Klk8, Kallikrein-8 in Mus musculus [Q61955]

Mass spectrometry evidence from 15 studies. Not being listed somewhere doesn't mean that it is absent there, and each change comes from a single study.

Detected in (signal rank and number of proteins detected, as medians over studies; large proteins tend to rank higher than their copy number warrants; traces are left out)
  saliva  rank 530 of 2700 (1 study)
  amniotic fluid  rank 240 of 530 (1 study)
  paw skin  rank 1100 of 6900 (2 studies, 720 to 1500)
  cerebrospinal fluid  rank 750 of 1900 (4 studies, 510 to 950)
  skin  rank 2700 of 5500 (2 studies, 1800 to 3600)
  mast cells  rank 3800 of 6600 (1 study)

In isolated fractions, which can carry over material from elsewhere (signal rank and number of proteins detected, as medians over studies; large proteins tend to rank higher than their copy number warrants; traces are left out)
  brain endothelial cells, culture medium  rank 580 of 2000 (1 study)

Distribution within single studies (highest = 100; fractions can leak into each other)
  paw skin 100

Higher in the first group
  IL-4 vs untreated — cultured primary mouse mast cells — 2.2-fold (n=4)
  IgE and IL-4 vs untreated — cultured primary mouse mast cells — 3.1-fold (n=4)
  IL-4 and IL-33 vs untreated — cultured primary mouse mast cells — 1.8-fold (n=4)
  IgE, IL-4 and IL-33 vs untreated — cultured primary mouse mast cells — 2.7-fold (n=4)
  imiquimod with vehicle gel vs vehicle gel only — back skin of adult mice — 2.8-fold (n=6)

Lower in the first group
  trametinib plus nintedanib (3 days) vs untreated — secreted proteins in concentrated culture supernatant of mouse 9091 pancreatic cancer cells — quantified only in 9091 control (n=3)
  Slc6a6 (TauT) knockout vs wild type — Lin-negative leukemia stem cells sorted from spleens of leukemic mice — 2-fold (n=5)